**lygl1 – Lysozyme g in Danio rerio [Q6DH80]**

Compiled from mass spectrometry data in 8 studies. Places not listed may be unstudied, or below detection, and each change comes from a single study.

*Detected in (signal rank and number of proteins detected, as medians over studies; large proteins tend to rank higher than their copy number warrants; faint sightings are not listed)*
  PAC2 cells  rank 1400 of 6400 (1 study)
  eye  rank 900 of 2700 (1 study)
  atrium  rank 1500 of 5300 (1 study)
  ventricle  rank 1600 of 5000 (1 study)
  liver  rank 1900 of 5200 (1 study)
  larval trunk  rank 2500 of 6800 (1 study)
  embryo  rank 1900 of 3800 (1 study)
  sperm  rank 2100 of 4700 (1 study)

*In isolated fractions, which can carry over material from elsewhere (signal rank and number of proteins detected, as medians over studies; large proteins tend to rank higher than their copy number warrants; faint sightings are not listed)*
  lens, nucleus  rank 230 of 1500 (1 study)
  lens, cortex  rank 370 of 1600 (1 study)

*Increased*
  day 14 (stationary phase) vs day 8 (exponential phase) — zebrafish PAC2 embryonic cell line cultured cells — 1.6x (n=4)
  day 18 (early stationary phase) vs day 7 (mid-exponential phase) — zebrafish PAC2 embryonic cell line cultured cells — 1.6x (n=3)